# NCU02884 (Copper acquisition factor BIM1-like domain-containing protein) in Neurospora crassa

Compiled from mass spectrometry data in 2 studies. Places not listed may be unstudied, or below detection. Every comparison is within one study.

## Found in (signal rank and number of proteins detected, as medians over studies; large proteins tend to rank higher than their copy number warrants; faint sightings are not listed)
• mycelium  rank 700 of 3600 (1 study)
• cultured cells  rank 1700 of 3600 (1 study)
• conidia  rank 2200 of 3600 (1 study)